Catenin delta 2 (Ctnnd2) in Rattus norvegicus

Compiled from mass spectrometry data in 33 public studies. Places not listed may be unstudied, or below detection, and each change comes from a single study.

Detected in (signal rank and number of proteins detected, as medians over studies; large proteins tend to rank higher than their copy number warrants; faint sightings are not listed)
medial prefrontal cortex | rank 560 of 4500 (1 study)
cortical neurons | rank 600 of 3300 (2 studies, 470 to 720)
medial amygdala | rank 730 of 4500 (1 study)
hippocampus | rank 850 of 4400 (9 studies, middle half 740 to 1300)
neocortex | rank 780 of 3300 (1 study)
frontal cortex | rank 1300 of 5800 (2 studies, 530 to 2100)
nucleus accumbens | rank 1500 of 5900 (2 studies, 750 to 2200)
cerebral cortex | rank 1300 of 3900 (1 study)
spinal cord | rank 1900 of 6200 (3 studies, 1400 to 2600)
cerebellum molecular layer | rank 1700 of 5100 (1 study)
cerebellar white matter | rank 1900 of 4900 (1 study)
brain | rank 1500 of 3100 (6 studies, 800 to 2100)
lateral septum | rank 1700 of 3800 (1 study)
INS-1E cells | rank 3000 of 10000 (1 study)
neurointermediate lobe of pituitary | rank 3100 of 7400 (2 studies, 3100 to 3200)
trigeminal ganglion | rank 3000 of 4800 (1 study)

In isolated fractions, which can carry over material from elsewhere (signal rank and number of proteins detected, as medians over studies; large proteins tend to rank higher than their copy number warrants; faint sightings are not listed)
frontal cortex, synaptosomes | rank 480 of 6700 (1 study)
INS-1E cells, nucleus | rank 990 of 9300 (1 study)
hippocampus, synaptoneurosomes | rank 770 of 3800 (1 study)

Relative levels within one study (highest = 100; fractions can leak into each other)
fractions of INS-1E cells: nucleus 100, whole 16, membranes 15, cytoplasm 11

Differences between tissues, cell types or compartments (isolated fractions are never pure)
Rattus norvegicus brain | synaptic vesicle fraction vs synaptosome fraction | 4.1× lower (n=3)
Rattus norvegicus | brain vs liver | quantified only in brain (n=3)
Rattus norvegicus INS-1E cells | cytoplasm vs total lysate | 1.8× lower (n=3)
Rattus norvegicus INS-1E cells | nucleus vs total lysate | 5.9× higher (n=3)